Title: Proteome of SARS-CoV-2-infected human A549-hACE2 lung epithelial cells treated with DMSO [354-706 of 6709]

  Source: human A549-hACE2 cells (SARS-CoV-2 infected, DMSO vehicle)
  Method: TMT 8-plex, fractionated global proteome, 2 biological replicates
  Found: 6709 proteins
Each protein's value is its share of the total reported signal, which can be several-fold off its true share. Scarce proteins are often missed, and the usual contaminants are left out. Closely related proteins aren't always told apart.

Rank	Gene	Protein name	Amount (%)
354	HADHB	Trifunctional enzyme subunit beta, mitochondrial	0.051
355	SRP68	Signal recognition particle subunit SRP68	0.051
356	IMPDH2	Inosine-5'-monophosphate dehydrogenase 2	0.05
357	ME1	NADP-dependent malic enzyme	0.05
358	MSH2	DNA mismatch repair protein Msh2	0.05
359	NDUFS1	NADH-ubiquinone oxidoreductase 75 kDa subunit, mitochondrial	0.05
360	IARS2	Isoleucine--tRNA ligase, mitochondrial	0.05
361	NASP	Nuclear autoantigenic sperm protein	0.05
362	NAA15	N-alpha-acetyltransferase 15, NatA auxiliary subunit	0.05
363	SMCHD1	Structural maintenance of chromosomes flexible hinge domain-containing protein 1	0.05
364	PHB1	Prohibitin 1	0.05
365	LETM1	Mitochondrial proton/calcium exchanger protein	0.05
366	EIF2S3/EIF2S3B	Eukaryotic translation initiation factor 2 subunit 3	0.05
367	GLG1	Golgi apparatus protein 1	0.05
368	SPAG9	C-Jun-amino-terminal kinase-interacting protein 4	0.05
369	PRDX6	Peroxiredoxin-6	0.05
370	RECQL	ATP-dependent DNA helicase Q1	0.05
371	TOMM70	Mitochondrial import receptor subunit TOM70	0.049
372	EGFR	Epidermal growth factor receptor	0.049
373	GARS1	Glycine--tRNA ligase	0.049
374	NLN	Neurolysin, mitochondrial	0.049
375	CCAR2	Cell cycle and apoptosis regulator protein 2	0.049
376	EFTUD2	116 kDa U5 small nuclear ribonucleoprotein component	0.049
377	CNOT1	CCR4-NOT transcription complex subunit 1	0.049
378	DCTN1	Dynactin subunit 1	0.049
379	CLUH	Clustered mitochondria protein homolog	0.049
380	PSME1	Proteasome activator complex subunit 1	0.049
381	MCM7	DNA replication licensing factor MCM7	0.049
382	EEA1	Early endosome antigen 1	0.049
383	DSTN	Destrin	0.049
384	HNRNPF	Heterogeneous nuclear ribonucleoprotein F	0.049
385	PARK7	Parkinson disease protein 7	0.049
386	GLUD1	Glutamate dehydrogenase 1, mitochondrial	0.049
387	CNTN1	Contactin-1	0.049
388	C1QBP	Complement component 1 Q subcomponent-binding protein, mitochondrial	0.049
389	ETF1	Eukaryotic peptide chain release factor subunit 1	0.048
390	FUBP1	Far upstream element-binding protein 1	0.048
391	HYOU1	Hypoxia up-regulated protein 1	0.048
392	CIT	Citron Rho-interacting kinase	0.048
393	FH	Fumarate hydratase, mitochondrial	0.048
394	RPS27A	Ubiquitin-ribosomal protein eS31 fusion protein	0.048
395	SF3B2	Splicing factor 3B subunit 2	0.048
396	SLC12A2	Solute carrier family 12 member 2	0.048
397	RPL10/RPL10L	Large ribosomal subunit protein uL16	0.048
398	ITPR3	Inositol 1,4,5-trisphosphate-gated calcium channel ITPR3	0.048
399	ECH1	Delta(3,5)-Delta(2,4)-dienoyl-CoA isomerase, mitochondrial	0.047
400	ACTA1/ACTC1/ACTG2/…	Actin, alpha skeletal muscle	0.047
401	HNRNPUL1	Heterogeneous nuclear ribonucleoprotein U-like protein 1	0.047
402	SAE1	SUMO-activating enzyme subunit 1	0.047
403	HKDC1	Hexokinase HKDC1	0.047
404	MTUS1	Microtubule-associated tumor suppressor 1	0.047
405	USP5	Ubiquitin carboxyl-terminal hydrolase 5	0.047
406	BLVRB	Flavin reductase (NADPH)	0.047
407	UCHL1	Ubiquitin carboxyl-terminal hydrolase isozyme L1	0.046
408	HNRNPA3	Heterogeneous nuclear ribonucleoprotein A3	0.046
409	ALDH7A1	Alpha-aminoadipic semialdehyde dehydrogenase	0.046
410	AK3	GTP:AMP phosphotransferase AK3, mitochondrial	0.046
411	RPL7	Large ribosomal subunit protein uL30	0.046
412	MCM2	DNA replication licensing factor MCM2	0.046
413	RPL7A	Large ribosomal subunit protein eL8	0.046
414	OLA1	Obg-like ATPase 1	0.046
415	EIF3L	Eukaryotic translation initiation factor 3 subunit L	0.046
416	DNAJA1	DnaJ homolog subfamily A member 1	0.046
417	EIF3C/EIF3CL	Eukaryotic translation initiation factor 3 subunit C	0.046
418	CUL4B	Cullin-4B	0.045
419	RPS9	Small ribosomal subunit protein uS4	0.045
420	H1-3	Histone H1.3	0.045
421	ACAT1	Acetyl-CoA acetyltransferase, mitochondrial	0.045
422	NARS1	Asparagine--tRNA ligase, cytoplasmic	0.045
423	PTBP1	Polypyrimidine tract-binding protein 1	0.045
424	EEF1B2	Elongation factor 1-beta	0.045
425	DDX23	Probable ATP-dependent RNA helicase DDX23	0.045
426	TXNL1	Thioredoxin-like protein 1	0.045
427	PITRM1	Presequence protease, mitochondrial	0.045
428	ANP32A	Acidic leucine-rich nuclear phosphoprotein 32 family member A	0.045
429	SSRP1	FACT complex subunit SSRP1	0.045
430	PDHA1	Pyruvate dehydrogenase E1 component subunit alpha, somatic form, mitochondrial	0.045
431	LONP1	Lon protease homolog, mitochondrial	0.045
432	RPSA	Small ribosomal subunit protein uS2	0.045
433	SFN	14-3-3 protein sigma	0.045
434	ANXA6	Annexin A6	0.045
435	MYO1E	Unconventional myosin-Ie	0.045
436	PDS5A	Sister chromatid cohesion protein PDS5 homolog A	0.045
437	DDX17	Probable ATP-dependent RNA helicase DDX17	0.045
438	GSPT1	Eukaryotic peptide chain release factor GTP-binding subunit ERF3A	0.044
439	RPL6	Large ribosomal subunit protein eL6	0.044
440	PDLIM5	PDZ and LIM domain protein 5	0.044
441	NCKAP1	Nck-associated protein 1	0.044
442	RAN	GTP-binding nuclear protein Ran	0.044
443	THRAP3	Thyroid hormone receptor-associated protein 3	0.044
444	ATP2B1	Plasma membrane calcium-transporting ATPase 1	0.044
445	PSMC1	26S proteasome regulatory subunit 4	0.044
446	ATP6V1A	V-type proton ATPase catalytic subunit A	0.044
447	KIF23	Kinesin-like protein KIF23	0.044
448	SON	Protein SON	0.044
449	PHGDH	D-3-phosphoglycerate dehydrogenase	0.044
450	EFL1	Elongation factor-like GTPase 1	0.044
451	DNAJC7	DnaJ homolog subfamily C member 7	0.044
452	CACYBP	Calcyclin-binding protein	0.044
453	SERPINH1	Serpin H1	0.044
454	AP3D1	AP-3 complex subunit delta-1	0.044
455	EIF2S2	Eukaryotic translation initiation factor 2 subunit 2	0.044
456	LMO7	LIM domain 7	0.044
457	CTNND1	Catenin delta-1	0.044
458	SHTN1	Shootin-1	0.044
459	CYFIP1	Cytoplasmic FMR1-interacting protein 1	0.044
460	IGF2BP1	Insulin-like growth factor 2 mRNA-binding protein 1	0.043
461	EIF4B	Eukaryotic translation initiation factor 4B	0.043
462	DPP3	Dipeptidyl peptidase 3	0.043
463	DDX39B	Spliceosome RNA helicase DDX39B	0.043
464	LMNB2	Lamin-B2	0.043
465	NSF	Vesicle-fusing ATPase	0.043
466	H3C1/H3-4	Histone H3.1	0.043
467	HMGB1/HMGB1P1	High mobility group protein B1	0.043
468	HDGF	Hepatoma-derived growth factor	0.043
469	PLS1	Plastin-1	0.043
470	PDCD11	Protein RRP5 homolog	0.043
471	ACIN1	Apoptotic chromatin condensation inducer 1	0.043
472	CALU	Calumenin	0.043
473	SAFB	Scaffold attachment factor B1	0.043
474	TOP1	DNA topoisomerase 1	0.043
475	ABCE1	ATP-binding cassette sub-family E member 1	0.043
476	BCAP31	B-cell receptor-associated protein 31	0.043
477	PHB2	Prohibitin-2	0.043
478	GOT1	Aspartate aminotransferase, cytoplasmic	0.043
479	DYNC1LI1	Cytoplasmic dynein 1 light intermediate chain 1	0.043
480	PSAP	Prosaposin	0.042
481	EHD1	EH domain-containing protein 1	0.042
482	PRKCSH	Glucosidase 2 subunit beta	0.042
483	RPS8	Small ribosomal subunit protein eS8	0.042
484	NUP98	Nuclear pore complex protein Nup98-Nup96	0.042
485	LAMA5	Laminin subunit alpha-5	0.042
486	FEN1	Flap endonuclease 1	0.042
487	EIF2S1	Eukaryotic translation initiation factor 2 subunit 1	0.042
488	DLAT	Dihydrolipoyllysine-residue acetyltransferase component of pyruvate dehydrogenase complex, mitochondrial	0.042
489	PRRC2C	Protein PRRC2C	0.042
490	RSL1D1	Ribosomal L1 domain-containing protein 1	0.042
491	EHD2	EH domain-containing protein 2	0.042
492	PSMC6	26S proteasome regulatory subunit 10B	0.042
493	UGGT1	UDP-glucose:glycoprotein glucosyltransferase 1	0.042
494	TAX1BP1	Tax1-binding protein 1	0.042
495	UPF1	Regulator of nonsense transcripts 1	0.042
496	RPL9	Large ribosomal subunit protein uL6	0.042
497	PSME2	Proteasome activator complex subunit 2	0.041
498	PLAA	Phospholipase A-2-activating protein	0.041
499	PSMD11	26S proteasome non-ATPase regulatory subunit 11	0.041
500	ROCK1	Rho-associated protein kinase 1	0.041
501	GFM1	Elongation factor G, mitochondrial	0.041
502	SERBP1	SERPINE1 mRNA-binding protein 1	0.041
503	RPL17	Large ribosomal subunit protein uL22	0.041
504	LAMB1	Laminin subunit beta-1	0.041
505	SEPTIN2	Septin-2	0.041
506	MYO18A	Unconventional myosin-XVIIIa	0.041
507	BIRC6	Dual E2 ubiquitin-conjugating enzyme/E3 ubiquitin-protein ligase BIRC6	0.041
508	YWHAG	14-3-3 protein gamma	0.041
509	CDC42BPB	Serine/threonine-protein kinase MRCK beta	0.041
510	CPNE3	Copine-3	0.041
511	SEC31A	Protein transport protein Sec31A	0.041
512	SLC25A3	Solute carrier family 25 member 3	0.041
513	ARF1/ARF3	ADP-ribosylation factor 1	0.041
514	NUP205	Nuclear pore complex protein Nup205	0.041
515	MYBBP1A	Myb-binding protein 1A	0.041
516	SSBP1	Single-stranded DNA-binding protein, mitochondrial	0.041
517	TCOF1	Treacle protein	0.041
518	HEATR1	HEAT repeat-containing protein 1	0.041
519	PPA1	Inorganic pyrophosphatase	0.041
520	PPIB	Peptidyl-prolyl cis-trans isomerase B	0.041
521	POLR2A	DNA-directed RNA polymerase II subunit RPB1	0.041
522	RTCB	RNA-splicing ligase RtcB homolog	0.041
523	NAT10	RNA cytidine acetyltransferase	0.041
524	PCM1	Pericentriolar material 1	0.04
525	ANXA11	Annexin A11	0.04
526	NOP2	28S rRNA (cytosine(4447)-C(5))-methyltransferase	0.04
527	EIF3D	Eukaryotic translation initiation factor 3 subunit D	0.04
528	USP14	Ubiquitin carboxyl-terminal hydrolase 14	0.04
529	MTREX	Exosome RNA helicase MTR4	0.04
530	ALDH2	Aldehyde dehydrogenase, mitochondrial	0.04
531	PPP2CA	Serine/threonine-protein phosphatase 2A catalytic subunit alpha isoform	0.04
532	RPS12	Small ribosomal subunit protein eS12	0.04
533	TMOD3	Tropomodulin-3	0.04
534	PAICS	Bifunctional phosphoribosylaminoimidazole carboxylase/phosphoribosylaminoimidazole succinocarboxamide synthetase	0.04
535	LIMCH1	LIM and calponin homology domains-containing protein 1	0.04
536	RRP12	RRP12-like protein	0.04
537	PREP	Prolyl endopeptidase	0.04
538	UGP2	UTP--glucose-1-phosphate uridylyltransferase	0.04
539	DCTN2	Dynactin subunit 2	0.039
540	USO1	General vesicular transport factor p115	0.039
541	SNX1	Sorting nexin-1	0.039
542	RBM28	RNA-binding protein 28	0.039
543	AHSA1	Activator of 90 kDa heat shock protein ATPase homolog 1	0.039
544	HECTD1	E3 ubiquitin-protein ligase HECTD1	0.039
545	CTTN	Src substrate cortactin	0.039
546	PNPT1	Polyribonucleotide nucleotidyltransferase 1, mitochondrial	0.039
547	UQCRC1	Cytochrome b-c1 complex subunit 1, mitochondrial	0.039
548	MDH1	Malate dehydrogenase, cytoplasmic	0.039
549	RAB11B	Ras-related protein Rab-11B	0.039
550	PSMD13	26S proteasome non-ATPase regulatory subunit 13	0.039
551	CORO1C	Coronin-1C	0.039
552	UTP20	Small subunit processome component 20 homolog	0.039
553	POR	NADPH--cytochrome P450 reductase	0.039
554	ECPAS	Proteasome adapter and scaffold protein ECM29	0.039
555	DARS2	Aspartate--tRNA ligase, mitochondrial	0.039
556	CARS1	Cysteine--tRNA ligase, cytoplasmic	0.039
557	MISP	Mitotic interactor and substrate of PLK1	0.039
558	RPS6	Small ribosomal subunit protein eS6	0.039
559	SF3A1	Splicing factor 3A subunit 1	0.039
560	OPA1	Dynamin-like GTPase OPA1, mitochondrial	0.039
561	MYL12A/MYL12B/MYL9	Myosin regulatory light chain 12A	0.039
562	YWHAH	14-3-3 protein eta	0.039
563	DOCK5	Dedicator of cytokinesis protein 5	0.039
564	ARCN1	Coatomer subunit delta	0.039
565	DSG2	Desmoglein-2	0.039
566	SART3	Spliceosome associated factor 3, U4/U6 recycling protein	0.038
567	RPS6KA3	Ribosomal protein S6 kinase alpha-3	0.038
568	ETFA	Electron transfer flavoprotein subunit alpha, mitochondrial	0.038
569	HSD17B10	3-hydroxyacyl-CoA dehydrogenase type-2	0.038
570	RPL10A	Large ribosomal subunit protein uL1	0.038
571	NNMT	Nicotinamide N-methyltransferase	0.038
572	CTSD	Cathepsin D	0.038
573	SLC27A2	Long-chain fatty acid transport protein 2	0.038
574	IPO9	Importin-9	0.038
575	NUP210	Nuclear pore membrane glycoprotein 210	0.038
576	ATL3	Atlastin-3	0.038
577	PLOD2	Procollagen-lysine,2-oxoglutarate 5-dioxygenase 2	0.038
578	ETFB	Electron transfer flavoprotein subunit beta	0.038
579	AP3B1	AP-3 complex subunit beta-1	0.038
580	TPM4	Tropomyosin alpha-4 chain	0.038
581	PPP1CB	Serine/threonine-protein phosphatase PP1-beta catalytic subunit	0.038
582	EIF5A/EIF5AL1/EIF5A2	Eukaryotic translation initiation factor 5A-1	0.038
583	SUCLG2	Succinate--CoA ligase [GDP-forming] subunit beta, mitochondrial	0.038
584	TWF1	Twinfilin-1	0.038
585	PSAT1	Phosphoserine aminotransferase	0.038
586	FLII	Protein flightless-1 homolog	0.038
587	SRC	Proto-oncogene tyrosine-protein kinase Src	0.038
588	VAPA	Vesicle-associated membrane protein-associated protein A	0.038
589	PARP4	Protein mono-ADP-ribosyltransferase PARP4	0.038
590	FSCN1	Fascin	0.037
591	MPRIP	Myosin phosphatase Rho-interacting protein	0.037
592	RPS19	Small ribosomal subunit protein eS19	0.037
593	RAB5C	Ras-related protein Rab-5C	0.037
594	HSPA2	Heat shock-related 70 kDa protein 2	0.037
595	NAMPT	Nicotinamide phosphoribosyltransferase	0.037
596	SDHA	Succinate dehydrogenase [ubiquinone] flavoprotein subunit, mitochondrial	0.037
597	DENND4C	DENN domain-containing protein 4C	0.037
598	EIF2A	Eukaryotic translation initiation factor 2A	0.037
599	RAI14	Ankycorbin	0.037
600	SRSF1	Serine/arginine-rich splicing factor 1	0.037
601	NOP56	Nucleolar protein 56	0.037
602	ILF2	Interleukin enhancer-binding factor 2	0.037
603	NUP153	Nuclear pore complex protein Nup153	0.037
604	GLRX3	Glutaredoxin-3	0.037
605	MID1	E3 ubiquitin-protein ligase Midline-1	0.037
606	GEMIN5	Gem-associated protein 5	0.037
607	WARS1	Tryptophan--tRNA ligase, cytoplasmic	0.037
608	LASP1	LIM and SH3 domain protein 1	0.037
609	GBF1	Golgi-specific brefeldin A-resistance guanine nucleotide exchange factor 1	0.037
610	BANF1	Barrier-to-autointegration factor	0.036
611	UBA6	Ubiquitin-like modifier-activating enzyme 6	0.036
612	AP1G1	AP-1 complex subunit gamma-1	0.036
613	LRRC59	Leucine-rich repeat-containing protein 59	0.036
614	CNDP2	Cytosolic non-specific dipeptidase	0.036
615	PDLIM1	PDZ and LIM domain protein 1	0.036
616	RCC2	Protein RCC2	0.036
617	NAP1L1	Nucleosome assembly protein 1-like 1	0.036
618	RALY	RNA-binding protein Raly	0.036
619	RAB7A	Ras-related protein Rab-7a	0.036
620	NRDC	Nardilysin	0.036
621	RPAP3	RNA polymerase II-associated protein 3	0.036
622	ALCAM	CD166 antigen	0.036
623	LAP3	Cytosol aminopeptidase	0.036
624	HNRNPA0	Heterogeneous nuclear ribonucleoprotein A0	0.036
625	HARS1	Histidine--tRNA ligase, cytoplasmic	0.036
626	OAS3	2'-5'-oligoadenylate synthase 3	0.036
627	G3BP1	Ras GTPase-activating protein-binding protein 1	0.036
628	EIF4A3	Eukaryotic initiation factor 4A-III	0.036
629	AFG3L2	Mitochondrial inner membrane m-AAA protease component AFG3L2	0.035
630	NNT	NAD(P) transhydrogenase, mitochondrial	0.035
631	RPS24	Small ribosomal subunit protein eS24	0.035
632	CUL1	Cullin-1	0.035
633	RBM14	RNA-binding protein 14	0.035
634	PSMC4	26S proteasome regulatory subunit 6B	0.035
635	UFL1	E3 UFM1-protein ligase 1	0.035
636	AIMP1	Aminoacyl tRNA synthase complex-interacting multifunctional protein 1	0.035
637	DLST	Dihydrolipoyllysine-residue succinyltransferase component of 2-oxoglutarate dehydrogenase complex, mitochondrial	0.035
638	ARPC2	Actin-related protein 2/3 complex subunit 2	0.035
639	FARSB	Phenylalanine--tRNA ligase beta subunit	0.035
640	PDHB	Pyruvate dehydrogenase E1 component subunit beta, mitochondrial	0.035
641	DNMT1	DNA (cytosine-5)-methyltransferase 1	0.035
642	NLRP2	NACHT, LRR and PYD domains-containing protein 2	0.035
643	LACTB2	Endoribonuclease LACTB2	0.035
644	GALNT2	Polypeptide N-acetylgalactosaminyltransferase 2	0.035
645	KLC1	Kinesin light chain 1	0.035
646	ECHS1	Enoyl-CoA hydratase, mitochondrial	0.035
647	PSMA6	Proteasome subunit alpha type-6	0.035
648	NPLOC4	Nuclear protein localization protein 4 homolog	0.035
649	TCERG1	Transcription elongation regulator 1	0.035
650	AHCTF1	Protein ELYS	0.035
651	WDR44	WD repeat-containing protein 44	0.035
652	STAU1	Double-stranded RNA-binding protein Staufen homolog 1	0.035
653	TACC2	Transforming acidic coiled-coil-containing protein 2	0.035
654	RPL23	Large ribosomal subunit protein uL14	0.035
655	DDX27	Probable ATP-dependent RNA helicase DDX27	0.035
656	SRRT	Serrate RNA effector molecule homolog	0.035
657	UQCRC2	Cytochrome b-c1 complex subunit 2, mitochondrial	0.035
658	ADH5	Alcohol dehydrogenase class-3	0.035
659	APEH	Acylamino-acid-releasing enzyme	0.035
660	STRAP	Serine-threonine kinase receptor-associated protein	0.035
661	PLIN3	Perilipin-3	0.035
662	ATRX	Transcriptional regulator ATRX	0.034
663	DKC1	H/ACA ribonucleoprotein complex subunit DKC1	0.034
664	PRDX3	Thioredoxin-dependent peroxide reductase, mitochondrial	0.034
665	DNAJC13	DnaJ homolog subfamily C member 13	0.034
666	MAGED2	Melanoma-associated antigen D2	0.034
667	SMARCC2	SWI/SNF complex subunit SMARCC2	0.034
668	RANGAP1	Ran GTPase-activating protein 1	0.034
669	SQOR	Sulfide:quinone oxidoreductase, mitochondrial	0.034
670	SUPT6H	Transcription elongation factor SPT6	0.034
671	XPO7	Exportin-7	0.034
672	PUF60	Poly(U)-binding-splicing factor PUF60	0.034
673	CS	Citrate synthase, mitochondrial	0.034
674	ALDH18A1	Delta-1-pyrroline-5-carboxylate synthase	0.034
675	SKP1	S-phase kinase-associated protein 1	0.034
676	RPN2	Dolichyl-diphosphooligosaccharide--protein glycosyltransferase subunit 2	0.034
677	ITGAV	Integrin alpha-V	0.034
678	ACAA2	3-ketoacyl-CoA thiolase, mitochondrial	0.034
679	GTPBP4	GTP-binding protein 4	0.034
680	GSTO1	Glutathione S-transferase omega-1	0.034
681	RPS18	Small ribosomal subunit protein uS13	0.034
682	LARP1	La-related protein 1	0.034
683	ANKFY1	Rabankyrin-5	0.034
684	RPL8	Large ribosomal subunit protein uL2	0.034
685	HCFC1	Host cell factor 1	0.034
686	SWAP70	Switch-associated protein 70	0.034
687	LAMC1	Laminin subunit gamma-1	0.034
688	EHBP1	EH domain-binding protein 1	0.034
689	S100A6	Protein S100-A6	0.033
690	UBAP2L	Ubiquitin-associated protein 2-like	0.033
691	ARHGEF1	Rho guanine nucleotide exchange factor 1	0.033
692	NSFL1C	NSFL1 cofactor p47	0.033
693	ZNF638	Zinc finger protein 638	0.033
694	EIF3J	Eukaryotic translation initiation factor 3 subunit J	0.033
695	MAPRE1	Microtubule-associated protein RP/EB family member 1	0.033
696	RPL35A	Large ribosomal subunit protein eL33	0.033
697	PCK2	Phosphoenolpyruvate carboxykinase [GTP], mitochondrial	0.033
698	IPO4	Importin-4	0.033
699	SCP2	Sterol carrier protein 2	0.033
700	HSPBP1	Hsp70-binding protein 1	0.033
701	RBM39	RNA-binding protein 39	0.033
702	CD109	CD109 antigen	0.033
703	PSIP1	PC4 and SFRS1-interacting protein	0.033
704	YLPM1	YLP motif-containing protein 1	0.033
705	GSS	Glutathione synthetase	0.033
706	PSMD6	26S proteasome non-ATPase regulatory subunit 6	0.033